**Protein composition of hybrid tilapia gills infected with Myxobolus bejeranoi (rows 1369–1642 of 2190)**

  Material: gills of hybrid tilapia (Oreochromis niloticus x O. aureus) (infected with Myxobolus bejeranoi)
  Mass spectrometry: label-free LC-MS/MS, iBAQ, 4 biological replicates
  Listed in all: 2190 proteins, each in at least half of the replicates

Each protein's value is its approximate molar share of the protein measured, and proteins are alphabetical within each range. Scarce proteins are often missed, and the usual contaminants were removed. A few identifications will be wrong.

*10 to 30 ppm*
  abce1, ATP binding cassett [ENSONIP00000031520.1]
  ABR, ABR activator of RhoGE [ENSONIP00000065600.1]
  acadl, acyl-CoA dehydrog [ENSONIP00000036098.1]
  acp2, lysosomal acid phosp [ENSONIP00000015061.2]
  acsl4a, acyl-CoA synthetas [ENSONIP00000022151.2]
  acta2, actin alpha 2, smoot [ENSONIP00000043811.1]
  actc2, actin alpha cardia [ENSONIP00000049718.1]
  actn2b, actinin, alpha 2b [ENSONIP00000076135.1]
  adh8b, alcohol dehydrogen [ENSONIP00000024533.2]
  ADISSP, linkage group 3 C2 [ENSONIP00000035318.1]
  adka, adenosine kinase [ENSONIP00000037193.1]
  adpgk, ADP dependent gluc [ENSONIP00000052025.1]
  agr1, anterior gradient 1 [ENSONIP00000005626.2]
  AHCYL1, S-adenosylhomocyst [ENSONIP00000023850.1]
  aldh4a1, aldehyde dehydroge [ENSONIP00000044397.1]
  AMPD3, AMP deaminase 3 [ENSONIP00000046209.1]
  ANK1, ankyrin 1, erythro [ENSONIP00000038081.1]
  anxa6, annexin A6 [ENSONIP00000067361.1]
  APOH, beta-2-glycoprotein [ENSONIP00000008164.1]
  APOOL, apolipoprotein O l [ENSONIP00000034538.1]
  arhgap17b [ENSONIP00000054546.1]
  arl8a, ADP-ribosylation fa [ENSONIP00000018466.2]
  ASS1, argininosuccinate sy [ENSONIP00000046926.1]
  atic, 5-aminoimidazole-4-c [ENSONIP00000004221.1]
  atl3, atlastin-3 [ENSONIP00000006850.2]
  auh, AU RNA binding protein [ENSONIP00000031337.1]
  banf1, barrier to autointeg [ENSONIP00000051143.1]
  bcam, basal cell adhesio [ENSONIP00000020354.1]
  bub3, BUB3 mitotic checkp [ENSONIP00000046406.1]
  CA12, carbonic anhydrase [ENSONIP00000019328.2]
  CA6, carbonic anhydrase [ENSONIP00000026131.2]
  calr, calreticulin [ENSONIP00000002487.2]
  carhsp1, calcium regulated h [ENSONIP00000078052.1]
  cetp, cholesteryl ester tra [ENSONIP00000068653.1]
  col1a1, Oreochromis nilotic [ENSONIP00000008023.2]
  col2a1a, collagen, type [ENSONIP00000073902.1]
  copb1, coatomer protein co [ENSONIP00000007718.1]
  COPS3, COP9 signalosome s [ENSONIP00000058707.1]
  cops4, COP9 signalosome su [ENSONIP00000019381.1]
  COQ8A, coenzyme Q8A, gen [ENSONIP00000043779.1]
  cpvl, carboxypeptidase vi [ENSONIP00000078426.1]
  crkl, v-crk avian sarcoma [ENSONIP00000004695.2]
  cryz, crystallin zeta [ENSONIP00000042452.1]
  cse1l, Exportin-2 [Q8AY73]
  csnk2a1, casein kinase II [ENSONIP00000057963.1]
  ctnnb1, catenin beta 1 [ENSONIP00000037541.1]
  C_TRINITY_DN8772_c0_g1_i1_i1.p1
  dcps, decapping enzyme, s [ENSONIP00000072364.1]
  dctn3, dynactin subunit [ENSONIP00000047102.1]
  ddx17, DEAD-box helicase 1 [ENSONIP00000023773.2]
  ddx19b, ATP-dependent RNA [ENSONIP00000073417.1]
  DNAJA2, DnaJ heat shock p [ENSONIP00000003933.2]
  dpp9, dipeptidyl peptida [ENSONIP00000077473.1]
  drg1, developmentally reg [ENSONIP00000044487.1]
  DSP, desmoplakin [ENSONIP00000012159.1]
  DYNC1I2, cytoplasmic dyne [ENSONIP00000057540.1]
  edc4, enhancer of mRNA decap [ENSONIP00000039317.1]
  ehd3, EH-domain containing [ENSONIP00000042667.1]
  eif2a, eukaryotic transla [ENSONIP00000028201.1]
  eif3g, eukaryotic translat [ENSONIP00000001994.2]
  eif6, eukaryotic translation [ENSONIP00000023371.2]
  enpp1, ectonucleotide py [ENSONIP00000050669.1]
  ENSONIP00000000502.2, collagen alpha-1(XVII) chain
  ENSONIP00000002206.1, serine/threonine-protein phosphatas
  ENSONIP00000002443.2, lipopolysaccharide-binding protein
  ENSONIP00000003054.2, granzyme B
  ENSONIP00000004174.2, platelet endothelial cell adhesion mo
  ENSONIP00000004321.2, perforin-1
  ENSONIP00000006056.2, ladderlectin-like
  ENSONIP00000006330.2, immune-associated nucleotide-binding p
  ENSONIP00000006703.2, serine/threonine-protein kinase 4
  ENSONIP00000008016.2, ADP-ribosyl cyclase/cyclic ADP-ribos
  ENSONIP00000008384.2, alpha-2-macroglobulin
  ENSONIP00000009504.2
  ENSONIP00000012246.2, 3-oxo-5-beta-steroid 4-dehydrogenase
  ENSONIP00000013827.2, fetuin-B
  ENSONIP00000014428.2
  ENSONIP00000015815.1, uncharacterized LOC100704494
  ENSONIP00000016142.1, annexin A1-like
  ENSONIP00000016661.2, POF1B actin binding protein
  ENSONIP00000016963.1, prostate stem cell antigen
  ENSONIP00000018530.2, deoxyribonuclease-1
  ENSONIP00000020281.2, secretion associated Ras related GTP
  ENSONIP00000021406.2
  ENSONIP00000022073.1, hydroxyacyl-CoA dehydrogenase
  ENSONIP00000022889.1, antigen peptide transporter 2
  ENSONIP00000024130.2, LIM domain and actin-binding protein
  ENSONIP00000031089.1
  ENSONIP00000031190.1
  ENSONIP00000032379.1, cytosolic sulfotransferase 2
  ENSONIP00000038896.1, myosin heavy chain, fast skeletal mu
  ENSONIP00000041703.1, sarcoplasmic/endoplasmic reticulum ca
  ENSONIP00000043110.1
  ENSONIP00000043372.1, calpain-2 catalytic subunit
  ENSONIP00000046303.1
  ENSONIP00000047447.1
  ENSONIP00000052538.1
  ENSONIP00000055469.1
  ENSONIP00000056701.1, thiosulfate:glutathione sulfurtransf
  ENSONIP00000058729.1, GTPase IMAP family member 7-like
  ENSONIP00000061114.1
  ENSONIP00000061806.1, TRPM8 channel-associated factor homol
  ENSONIP00000062335.1, supervillin
  ENSONIP00000062563.1
  ENSONIP00000063170.1, dynein, light chain, roadblock-type 1
  ENSONIP00000063407.1
  ENSONIP00000063776.1, L-rhamnose-binding lectin CSL3
  ENSONIP00000067000.1
  ENSONIP00000067095.1, suppressor of tumorigenicity 14 prot
  ENSONIP00000072355.1, ras-related protein Rab-1B
  ENSONIP00000072373.1
  ENSONIP00000072754.1, ubiquitin conjugating enzyme E2 M
  ENSONIP00000077784.1, ictacalcin
  ENSONIP00000078753.1, phosphatidylinositol-5-phosphate 4-kin
  ENSONIP00000079109.1, uncharacterized LOC102083195
  ENSONIP00000079648.1, haptoglobin
  ENSONIP00000081636.1, arachidonate 12-lipoxygenase, 12R-typ
  evpla, envoplakin [ENSONIP00000023000.2]
  faf2, Fas associated fact [ENSONIP00000056768.1]
  farsb, phenylalanyl-tRNA sy [ENSONIP00000026278.2]
  fblim1, filamin binding L [ENSONIP00000023797.1]
  FBN1, fibrillin 1 [ENSONIP00000081420.1]
  fermt2, fermitin family [ENSONIP00000071800.1]
  fkbp9, peptidyl-prolyl c [ENSONIP00000077853.1]
  FLNC, filamin-C [ENSONIP00000010748.1]
  FSCN1, fascin actin-bundli [ENSONIP00000010698.2]
  g3bp2a, G3BP stress granul [ENSONIP00000026896.1]
  galk1, galactokinase 1 [ENSONIP00000010154.2]
  gcat, glycine C-acetyltrans [ENSONIP00000030479.1]
  glrx5, glutaredoxin 5 [ENSONIP00000001516.2]
  gne, glucosamine (UDP-N-ac [ENSONIP00000061086.1]
  gpib, glucose-6-phosphate [ENSONIP00000042192.1]
  gps1, G protein pathway suppre [ENSONIP00000033998.1]
  guk1a, guanylate kinase [ENSONIP00000011922.2]
  hapln1a, hyaluronan and p [ENSONIP00000020057.2]
  hdac1, probable histone d [ENSONIP00000081352.1]
  hk1, hexokinase 1 [ENSONIP00000074580.1]
  hmgcl, 3-hydroxy-3-methy [ENSONIP00000010270.1]
  hnrnpd, heterogeneous nuc [ENSONIP00000019361.2]
  hpca, hippocalcin-like p [ENSONIP00000034093.1]
  hspb1, heat shock protein [ENSONIP00000016026.2]
  hyou1, hypoxia up-regulate [ENSONIP00000045565.1]
  idh3g, isocitrate dehydro [ENSONIP00000015108.2]
  ilf3b, interleukin enhancer [ENSONIP00000010180.2]
  IQSEC1, IQ motif and SEC [ENSONIP00000041419.1]
  isoc2, isochorismatase do [ENSONIP00000016127.2]
  ist1, IST1 factor associa [ENSONIP00000046847.1]
  khsrp, far upstream eleme [ENSONIP00000022334.2]
  KIF5B, kinesin-1 heavy ch [ENSONIP00000043118.1]
  kpnb3, importin 5 [ENSONIP00000053095.1]
  LARS1, leucyl-tRNA synthe [ENSONIP00000078732.1]
  ldb3a, LIM domain-binding prot [ENSONIP00000008964.2]
  ldb3b, LIM domain-binding [ENSONIP00000019986.2]
  lman2, lectin, mannose-bindi [ENSONIP00000005318.2]
  lrrc47, leucine rich rep [ENSONIP00000008365.2]
  luc7l, LUC7 like [ENSONIP00000080902.1]
  m1ap, N-acetylglucosamine ki [ENSONIP00000035335.1]
  manf, mesencephalic astrocy [ENSONIP00000023361.2]
  mapre1b, microtubule associ [ENSONIP00000018678.1]
  matn4, matrilin 4 [ENSONIP00000039676.1]
  mcamb, melanoma cell adhe [ENSONIP00000030286.1]
  metap2b, methionyl amino [ENSONIP00000022491.2]
  mri1, methylthioribose-1- [ENSONIP00000022356.1]
  myo1eb, myosin IEb [ENSONIP00000001868.2]
  myoz2b, myozenin-2 [ENSONIP00000032338.1]
  naa10, N(alpha)-acetyltr [ENSONIP00000015094.2]
  nap1l4a, nucleosome assemb [ENSONIP00000052412.1]
  ndufb8, NADH:ubiquinone ox [ENSONIP00000020249.1]
  ndufv1, NADH:ubiquinone o [ENSONIP00000028256.1]
  ndufv2, NADH:ubiquinone [ENSONIP00000023263.2]
  neu1, neuraminidase 1 [ENSONIP00000016968.2]
  nfs1, NFS1 cysteine desul [ENSONIP00000061706.1]
  niban2a, niban-like prote [ENSONIP00000058022.1]
  npc2.1, NPC intracellular [ENSONIP00000025416.1]
  nsfb, vesicle-fusing ATPase [ENSONIP00000061795.1]
  nt5c1ba, cytosolic 5-nuc [ENSONIP00000007411.2]
  nt5c2l1, 5-nucleotidase, [ENSONIP00000048140.1]
  NUP210, nucleoporin 210 [ENSONIP00000056548.1]
  p4ha2, procollagen-proli [ENSONIP00000010532.2]
  pafah1b1a, platelet activ [ENSONIP00000010248.2]
  pafah1b1b, lissencephaly [ENSONIP00000079938.1]
  papss2a, bifunctional 3 [ENSONIP00000046426.1]
  parp1, poly(ADP-ribose) p [ENSONIP00000031787.1]
  parvaa, alpha-parvin [ENSONIP00000013851.2]
  pdhx, pyruvate dehydrogena [ENSONIP00000046019.1]
  pdia5, protein disulfide [ENSONIP00000056307.1]
  pdlim5a, bone morphogene [ENSONIP00000062453.1]
  pfdn2, prefoldin subunit 2 [ENSONIP00000075419.1]
  PFKL, phosphofructokinase [ENSONIP00000027734.1]
  PFKP, phosphofructokinas [ENSONIP00000072881.1]
  phb2b, prohibitin-2 [ENSONIP00000032603.1]
  PITPNB, phosphatidylinosi [ENSONIP00000013409.2]
  plbd1a, phospholipase B-lik [ENSONIP00000072112.1]
  plod2, procollagen-lysine [ENSONIP00000054981.1]
  porb, P450 (cytochrome) [ENSONIP00000076226.1]
  POSTN, periostin [ENSONIP00000005828.1]
  ppp2r2d, protein phosphat [ENSONIP00000065527.1]
  PPP3CA, protein phosphata [ENSONIP00000058280.1]
  ppp6c, protein phosphatase [ENSONIP00000014163.2]
  prcp, prolylcarboxypeptid [ENSONIP00000007193.2]
  prkcba, protein kinase C b [ENSONIP00000074035.1]
  PRKCD, protein kinase C de [ENSONIP00000025637.2]
  prpf39, pre-mRNA processing [ENSONIP00000001090.1]
  prps1b, phosphoribosyl pyr [ENSONIP00000030453.1]
  prss60.1, serine protease [ENSONIP00000080245.1]
  psmb13a, proteasome subunit [ENSONIP00000025251.2]
  psmb6, proteasome 20S subu [ENSONIP00000005750.2]
  psmd2, proteasome 26S subu [ENSONIP00000080622.1]
  psmd6, proteasome 26S sub [ENSONIP00000077362.1]
  PTX3, pentraxin 3 [ENSONIP00000069446.1]
  qkia, QKI, KH domain con [ENSONIP00000006349.2]
  rab27a, RAB27A, member RAS [ENSONIP00000027385.1]
  rad21a, double-strand-br [ENSONIP00000009071.2]
  ranbp3b, RAN binding prot [ENSONIP00000023375.2]
  rbm39b, RNA-binding prote [ENSONIP00000057796.1]
  rbmx, RNA binding motif p [ENSONIP00000003386.2]
  rcn3, reticulocalbin-1 [ENSONIP00000015821.2]
  RPL27A, ribosomal protein [ENSONIP00000019539.2]
  rtcb, RNA 2,3-cyclic p [ENSONIP00000009422.1]
  safb, scaffold attachmen [ENSONIP00000052713.1]
  sccpdha.1, saccharopine d [ENSONIP00000021585.2]
  sdha, succinate dehydrog [ENSONIP00000060721.1]
  sec24c, SEC24 homolog C, [ENSONIP00000019960.2]
  serbp1a, plasminogen act [ENSONIP00000054128.1]
  sf3b2, splicing factor 3b [ENSONIP00000016433.1]
  sh3gl1a, endophilin-A2 [ENSONIP00000012880.2]
  sh3gl1b, endophilin-A2 [ENSONIP00000044203.1]
  sh3glb1a, SH3-domain GRB2- [ENSONIP00000005948.2]
  si:ch211-198a12.6, zinc f [ENSONIP00000026543.2]
  si:dkey-10o6.2, 2-oxoglut [ENSONIP00000019597.2]
  si:dkey-87o1.2, si:dkey-8 [ENSONIP00000027572.1]
  sirt2, sirtuin 2 [ENSONIP00000069447.1]
  skp1, S-phase kinase ass [ENSONIP00000080067.1]
  slc25a11, solute carrier [ENSONIP00000049564.1]
  slc27a1a, solute carrier f [ENSONIP00000055873.1]
  SMAP1, small ArfGAP 1 [ENSONIP00000023687.2]
  smc3, structural maintena [ENSONIP00000074093.1]
  snrpa, small nuclear ribo [ENSONIP00000004732.1]
  srsf11, serine and argini [ENSONIP00000003309.2]
  st13, ST13 Hsp70 interactin [ENSONIP00000010636.2]
  stard14, START domain-cont [ENSONIP00000003483.2]
  stat3, signal transducer a [ENSONIP00000030514.1]
  stat6, signal transducer [ENSONIP00000038842.1]
  stk26, serine/threonine ki [ENSONIP00000070045.1]
  stt3a, STT3 oligosaccharyl [ENSONIP00000045890.1]
  stt3b, STT3 oligosaccharylt [ENSONIP00000031905.1]
  STX12, syntaxin 12 [ENSONIP00000005912.2]
  stxbp2, syntaxin binding p [ENSONIP00000054079.1]
  stxbp3, syntaxin binding [ENSONIP00000010521.1]
  suclg1, succinate-CoA liga [ENSONIP00000028187.1]
  suclg2, succinate-CoA lig [ENSONIP00000069777.1]
  syk, spleen associated tyros [ENSONIP00000014124.1]
  tcea1, transcription elon [ENSONIP00000030140.1]
  tcirg1b, V-type proton AT [ENSONIP00000006143.2]
  tmed7, transmembrane p24 [ENSONIP00000030006.1]
  TMX3, thioredoxin related [ENSONIP00000007974.2]
  tomm34, translocase [ENSONIP00000015789.2]
  top2b, DNA topoisomerase [ENSONIP00000061087.1]
  tp63, tumor protein p63 [ENSONIP00000047473.1]
  triobpb, TRIO and F-actin [ENSONIP00000010525.2]
  trnau1apa, tRNA selenocys [ENSONIP00000005938.2]
  tsg101a, tumor susceptibil [ENSONIP00000045376.1]
  TUBA4A, tubulin alpha ch [ENSONIP00000035635.1]
  ugt5f1, UDP glucuronosyltr [ENSONIP00000025906.2]
  USP10, ubiquitin specific [ENSONIP00000036297.1]
  USP7, ubiquitin specific [ENSONIP00000035634.1]
  UTRN, utrophin [ENSONIP00000016816.2]
  vapal, VAMP associated p [ENSONIP00000023268.1]
  vta1, vesicle trafficking [ENSONIP00000023647.2]
  xpnpep1, X-prolyl aminopep [ENSONIP00000063207.1]
  ybx1, Y-box binding prot [ENSONIP00000037722.1]
  zgc:158803, putative RNA- [ENSONIP00000022714.2]
  zgc:85789, linkage group 1 [ENSONIP00000055112.1]
  zyx, zyxin [ENSONIP00000016220.2]